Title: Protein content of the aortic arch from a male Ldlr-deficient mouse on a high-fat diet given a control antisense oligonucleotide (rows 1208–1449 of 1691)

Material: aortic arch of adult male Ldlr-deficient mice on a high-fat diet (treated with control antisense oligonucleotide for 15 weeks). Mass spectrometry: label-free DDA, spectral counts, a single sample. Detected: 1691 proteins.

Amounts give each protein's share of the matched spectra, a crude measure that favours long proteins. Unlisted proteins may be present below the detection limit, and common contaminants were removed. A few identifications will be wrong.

Serine hydroxymethyltransferase, mitochondrial (Shmt2): 0.017%; Mitochondrial import receptor subunit TOM70 (Tomm70): 0.017%; ATP synthase F(1) complex subunit delta, mitochondrial (Atp5f1d): 0.017%; Signal peptide peptidase (Hm13): 0.017%; Importin-7 (Ipo7): 0.017%; Superkiller complex protein 8 (Skic8): 0.017%; Histidine-rich glycoprotein (Hrg): 0.017%; Carboxypeptidase Q (Cpq): 0.017%; Argininosuccinate lyase (Asl): 0.017%; EGF-containing fibulin-like extracellular matrix protein 2 (Efemp2): 0.017%; Delta-1-pyrroline-5-carboxylate synthase (Aldh18a1): 0.017%; Pyridoxal phosphate homeostasis protein (Plpbp): 0.017%; Acyl-CoA-binding protein (Dbi): 0.017%; Cytochrome c oxidase subunit 7A2, mitochondrial (Cox7a2): 0.017%; Dynein light chain 1, cytoplasmic (Dynll1): 0.017%; Costars family protein ABRACL (Abracl): 0.017%; Leukocyte surface antigen CD47 (Cd47): 0.017%; Catechol O-methyltransferase domain-containing protein 1 (Comtd1): 0.017%; Ester hydrolase C11orf54 homolog (Q91V76): 0.017%; Alpha-ketoglutarate dehydrogenase component 4 (Kgd4): 0.017%; Microfibril-associated glycoprotein 4 (Mfap4): 0.017%; Reticulon-3 (Rtn3): 0.017%; Unconventional myosin-Va (Myo5a): 0.017%; Putative protein-lysine deacylase ABHD14B (Abhd14b): 0.017%.
Macrophage migration inhibitory factor (Mif): 0.017%; HCLS1-binding protein 3 (Hs1bp3): 0.017%; Ras-related protein Rab-6A (Rab6a): 0.017%; Cytosolic phospholipase A2 (Pla2g4a): 0.017%; Heparin cofactor 2 (Serpind1): 0.017%; Fibromodulin (Fmod): 0.017%; Serum paraoxonase/arylesterase 1 (Pon1): 0.017%; NADH dehydrogenase [ubiquinone] iron-sulfur protein 6, mitochondrial (Ndufs6): 0.017%; 26S proteasome regulatory subunit 6B (Psmc4): 0.017%; Small nuclear ribonucleoprotein Sm D3 (Snrpd3): 0.017%; Small ribosomal subunit protein eS28 (Rps28): 0.017%; Large ribosomal subunit protein uL2 (Rpl8): 0.017%; Vesicle-associated membrane protein 3 (Vamp3): 0.017%; Elongin-C (Eloc): 0.017%; Platelet glycoprotein 4 (Cd36): 0.017%; Syntaxin-binding protein 3 (Stxbp3): 0.017%; Thioredoxin-related transmembrane protein 1 (Tmx1): 0.017%; Adiponectin (Adipoq): 0.017%; RNA-binding protein EWS (Ewsr1): 0.017%; Tumor protein D52 (Tpd52): 0.017%; Transcription factor BTF3 (Btf3): 0.017%; GPI-anchor transamidase component PIGS (Pigs): 0.017%; Large ribosomal subunit protein uL16 (Rpl10): 0.017%; V-type proton ATPase subunit d 2 (Atp6v0d2): 0.017%.
Pyruvate dehydrogenase protein X component, mitochondrial (Pdhx): 0.017%; Signal recognition particle subunit SRP68 (Srp68): 0.017%; Leucyl-cystinyl aminopeptidase (Lnpep): 0.017%; ER membrane protein complex subunit 1 (Emc1): 0.017%; Tricarboxylate transport protein, mitochondrial (Slc25a1): 0.017%; Beta-mannosidase (Manba): 0.017%; Lysosomal acid lipase/cholesteryl ester hydrolase (Lipa): 0.017%; Aldose reductase-related protein 2 (Akr1b8): 0.017%; Mitotic checkpoint protein BUB3 (Bub3): 0.017%; Prolyl 4-hydroxylase subunit alpha-2 (P4ha2): 0.017%; GTP-binding nuclear protein Ran (Ran): 0.017%; Small ribosomal subunit protein eS25 (Rps25): 0.017%; Large ribosomal subunit protein eL22 (Rpl22): 0.017%; Ribosome maturation protein SBDS (Sbds): 0.017%; Ena/VASP-like protein (Evl): 0.017%; Alpha-sarcoglycan (Sgca): 0.017%; Ras GTPase-activating protein-binding protein 2 (G3bp2): 0.017%; Acidic leucine-rich nuclear phosphoprotein 32 family member E (Anp32e): 0.017%; Lysyl oxidase homolog 1 (Loxl1): 0.017%; Phosphatidylinositol 4-kinase type 2-alpha (Pi4k2a): 0.017%; Methylcrotonoyl-CoA carboxylase beta chain, mitochondrial (Mccc2): 0.017%; Heat shock protein beta-6 (Hspb6): 0.017%; Growth factor receptor-bound protein 2 (Grb2): 0.017%; Proteasome subunit beta type-6 (Psmb6): 0.017%.
Casein kinase II subunit alpha (Csnk2a1): 0.017%; Ras-related protein Rap-2b (Rap2b): 0.017%; Laminin subunit alpha-5 (Lama5): 0.017%; RNA-binding protein FXR1 (Fxr1): 0.017%; D-3-phosphoglycerate dehydrogenase (Phgdh): 0.017%; DNA topoisomerase 2-beta (Top2b): 0.017%; Immunoglobulin superfamily containing leucine-rich repeat protein (Islr): 0.017%; SEC24 homolog D, COPII coat complex component (Sec24d): 0.017%; DnaJ homolog subfamily C member 8 (Dnajc8): 0.017%; Sorcin (Sri): 0.017%; Sorting nexin-6 (Snx6): 0.017%; FK506-binding protein 15 (Fkbp15): 0.017%; Cytoplasmic dynein 1 light intermediate chain 2 (Dync1li2): 0.017%; Neurabin-2 (Ppp1r9b): 0.017%; Arf-GAP with SH3 domain, ANK repeat and PH domain-containing protein 2 (Asap2): 0.017%; E3 ubiquitin-protein ligase HUWE1 (Huwe1): 0.017%; Small ribosomal subunit protein uS15 (Rps13): 0.017%; RNA-binding protein FUS (Fus): 0.017%; Disks large homolog 1 (Dlg1): 0.017%; Oxysterol-binding protein-related protein 8 (Osbpl8): 0.017%; ADP-ribosylation factor-like protein 3 (Arl3): 0.017%; Lysosome-associated membrane glycoprotein 2 (Lamp2): 0.017%; Glutamine synthetase (Glul): 0.017%; Programmed cell death protein 6 (Pdcd6): 0.017%.
Fibroleukin (Fgl2): 0.017%; cGMP-dependent protein kinase 1 (Prkg1): 0.017%; Target of Myb1 membrane trafficking protein (Tom1): 0.017%; Vesicle transport through interaction with t-SNAREs homolog 1B (Vti1b): 0.017%; Integrin beta-3 (Itgb3): 0.017%; Protein diaphanous homolog 1 (Diaph1): 0.017%; Kininogen-1 (Kng1): 0.017%; Myc box-dependent-interacting protein 1 (Bin1): 0.017%; FERM, ARHGEF and pleckstrin domain-containing protein 1 (Farp1): 0.017%; DnaJ heat shock protein family (Hsp40) member C13 (Dnajc13): 0.017%; Non-selective voltage-gated ion channel VDAC3 (Vdac3): 0.017%; ADP-ribosylhydrolase ARH1 (Adprh): 0.017%; Hexokinase-3 (Hk3): 0.017%; Golgb1 protein (Golgb1): 0.017%; Hexokinase-2 (Hk2): 0.017%; Protein kinase C delta type (Prkcd): 0.017%; Dual specificity mitogen-activated protein kinase kinase 1 (Map2k1): 0.017%; AP-1 complex subunit mu-1 (Ap1m1): 0.017%; Tyrosine-protein phosphatase non-receptor type 1 (Ptpn1): 0.017%; Large ribosomal subunit protein eL18 (Rpl18): 0.017%; Glutathione reductase, mitochondrial (Gsr): 0.017%; Large ribosomal subunit protein eL13 (Rpl13): 0.017%; 2-oxoisovalerate dehydrogenase subunit alpha, mitochondrial (Bckdha): 0.017%; Thiosulfate sulfurtransferase (Tst): 0.017%.
Elastin (Eln): 0.017%; Adenylosuccinate lyase (Adsl): 0.017%; Serine/threonine-protein kinase MRCK beta (Cdc42bpb): 0.017%; Small nuclear ribonucleoprotein Sm D2 (Snrpd2): 0.017%; Transportin-1 (Tnpo1): 0.017%; Translocon-associated protein subunit alpha (Ssr1): 0.017%; Galactokinase (Galk1): 0.017%; Prostaglandin E synthase 3 (Ptges3): 0.017%; Prefoldin subunit 5 (Pfdn5): 0.017%; Mitochondrial peptide methionine sulfoxide reductase (Msra): 0.017%; NADH dehydrogenase [ubiquinone] flavoprotein 2, mitochondrial (Ndufv2): 0.017%; Glycine--tRNA ligase (Gars1): 0.017%; Interleukin enhancer-binding factor 2 (Ilf2): 0.017%; Splicing factor 3B subunit 3 (Sf3b3): 0.017%; Cytochrome b-c1 complex subunit Rieske, mitochondrial (Uqcrfs1): 0.017%; Mitochondrial fission 1 protein (Fis1): 0.017%; ELKS/Rab6-interacting/CAST family member 1 (Erc1): 0.017%; Glutathione S-transferase theta-3 (Gstt3): 0.017%; 26S proteasome non-ATPase regulatory subunit 6 (Psmd6): 0.017%; Stomatin-like protein 2, mitochondrial (Stoml2): 0.017%; Angiopoietin-related protein 2 (Angptl2): 0.017%; Translin-associated protein X (Tsnax): 0.017%; Acyl-coenzyme A thioesterase 2, mitochondrial (Acot2): 0.017%; Golgin subfamily A member 5 (Golga5): 0.017%.
Alpha-adducin (Add1): 0.017%; Prolyl endopeptidase (Prep): 0.017%; Eukaryotic translation initiation factor 4B (Eif4b): 0.017%; 4-trimethylaminobutyraldehyde dehydrogenase (Aldh9a1): 0.017%; Apoptotic chromatin condensation inducer in the nucleus (Acin1): 0.017%; Striatin-3 (Strn3): 0.017%; Phosphatidylinositol-3-phosphatase SAC1 (Sacm1l): 0.017%; N-acetylneuraminate lyase (Npl): 0.017%; Plexin domain-containing protein 2 (Plxdc2): 0.017%; Oxysterol-binding protein-related protein 3 (Osbpl3): 0.017%; m7GpppX diphosphatase (Dcps): 0.017%; Mitochondrial import inner membrane translocase subunit TIM50 (Timm50): 0.017%; Inorganic pyrophosphatase (Ppa1): 0.017%; [Pyruvate dehydrogenase (acetyl-transferring)] kinase isozyme 3, mitochondrial (Pdk3): 0.017%; Single-stranded DNA-binding protein, mitochondrial (Ssbp1): 0.017%; Dystonin (Dst): 0.017%; Phosphoinositide 3-kinase regulatory subunit 4 (Pik3r4): 0.017%; Dedicator of cytokinesis protein 7 (Dock7): 0.017%; ERO1-like protein alpha (Ero1a): 0.017%; Serine hydrolase BPHL (Bphl): 0.017%; Presequence protease, mitochondrial (Pitrm1): 0.017%; Ubiquinone biosynthesis protein COQ9, mitochondrial (Coq9): 0.017%; Protein argonaute-2 (Ago2): 0.017%; Metalloreductase STEAP3 (Steap3): 0.017%.
E3 ubiquitin-protein ligase TRIM47 (Trim47): 0.017%; Golgi integral membrane protein 4 (Golim4): 0.017%; Intermembrane lipid transfer protein VPS13C (Vps13c): 0.017%; Copine-3 (Cpne3): 0.017%; Engulfment and cell motility protein 1 (Elmo1): 0.017%; Asparagine--tRNA ligase, cytoplasmic (Nars1): 0.017%; Neutral cholesterol ester hydrolase 1 (Nceh1): 0.017%; Activator of 90 kDa heat shock protein ATPase homolog 1 (Ahsa1): 0.017%; Nuclear pore complex protein Nup93 (Nup93): 0.017%; Anoctamin-10 (Ano10): 0.017%; Peroxisomal biogenesis factor 19 (Pex19): 0.017%; Actin-binding LIM protein 1 (Ablim1): 0.017%; Sorting nexin-9 (Snx9): 0.017%; Heterogeneous nuclear ribonucleoprotein U-like protein 1 (Hnrnpul1): 0.017%; NADH dehydrogenase [ubiquinone] flavoprotein 1, mitochondrial (Ndufv1): 0.017%; Far upstream element-binding protein 1 (Fubp1): 0.017%; Inorganic pyrophosphatase 2, mitochondrial (Ppa2): 0.017%; Lysosomal phospholipase A and acyltransferase (Pla2g15): 0.017%; Regulator of chromosome condensation (Rcc1): 0.017%; Prostaglandin reductase 2 (Ptgr2): 0.017%; Deaminated glutathione amidase (Nit1): 0.017%; Sorting nexin-18 (Snx18): 0.017%; Methyltransferase-like 26 (Mettl26): 0.013%; LIM domain and actin-binding protein 1 (Lima1): 0.013%.
AP-3 complex subunit sigma-1 (Ap3s1): 0.013%; DnaJ homolog subfamily C member 10 (Dnajc10): 0.013%; Regulator of microtubule dynamics protein 1 (Rmdn1): 0.013%; Endoplasmic reticulum-Golgi intermediate compartment protein 1 (Ergic1): 0.013%; Cysteine sulfinic acid decarboxylase (Csad): 0.013%; MICOS complex subunit Mic26 (Apoo): 0.013%; NADH-cytochrome b5 reductase 1 (Cyb5r1): 0.013%; Uncharacterized protein (1810009N02Rik): 0.013%; ADP-ribosylation factor GTPase-activating protein 3 (Arfgap3): 0.013%; Rho guanine nucleotide exchange factor 7 (Arhgef7): 0.013%; Junctophilin-2 (Jph2): 0.013%; Synapse-associated protein 1 (Syap1): 0.013%; BAG family molecular chaperone regulator 3 (Bag3): 0.013%; Serine/threonine-protein kinase DCLK1 (Dclk1): 0.013%; Glycolipid transfer protein (Gltp): 0.013%; Hyaluronan and proteoglycan link protein 1 (Hapln1): 0.013%; Ubiquitin carboxyl-terminal hydrolase isozyme L3 (Uchl3): 0.013%; P2X purinoceptor 4 (P2rx4): 0.013%; Transforming acidic coiled-coil-containing protein 2 (Tacc2): 0.013%; Coiled-coil domain-containing protein 22 (Ccdc22): 0.013%; Inosine triphosphate pyrophosphatase (Itpa): 0.013%; PC4 and SFRS1-interacting protein (Psip1): 0.013%; Cullin-5 (Cul5): 0.013%; Paxillin (Pxn): 0.013%.
Mitochondrial amidoxime reducing component 2 (Mtarc2): 0.013%; Mannose-1-phosphate guanylyltransferase regulatory subunit alpha (Gmppa): 0.013%; ADP-ribose glycohydrolase MACROD1 (Macrod1): 0.013%; Melanoma inhibitory activity protein 2 (Mia2): 0.013%; Glyoxylate reductase/hydroxypyruvate reductase (Grhpr): 0.013%; Actin nucleation-promoting factor WASL (Wasl): 0.013%; Eukaryotic translation initiation factor 3 subunit H (Eif3h): 0.013%; Protein MEMO1 (Memo1): 0.013%; NAD-dependent protein deacetylase sirtuin-2 (Sirt2): 0.013%; Tubulointerstitial nephritis antigen-like (Tinagl1): 0.013%; Cell cycle and apoptosis regulator protein 2 (Ccar2): 0.013%; Medium-chain acyl-CoA ligase ACSF2, mitochondrial (Acsf2): 0.013%; Mitochondrial antiviral-signaling protein (Mavs): 0.013%; Multiple coagulation factor deficiency protein 2 homolog (Mcfd2): 0.013%; Protein LZIC (Lzic): 0.013%; Syntaxin-5 (Stx5): 0.013%; Heat shock 70 kDa protein 12A (Hspa12a): 0.013%; Developmentally-regulated GTP-binding protein 2 (Drg2): 0.013%; N-acetylneuraminate-9-phosphate synthase (Nans): 0.013%; Eukaryotic translation initiation factor 3 subunit M (Eif3m): 0.013%; Splicing factor 3A subunit 3 (Sf3a3): 0.013%; Large ribosomal subunit protein eL14 (Rpl14): 0.013%; Methylmalonyl-CoA epimerase, mitochondrial (Mcee): 0.013%; Leukocyte elastase inhibitor A (Serpinb1a): 0.013%.
Small ribosomal subunit protein eS19 (Rps19): 0.013%; Mitochondrial import receptor subunit TOM34 (Tomm34): 0.013%.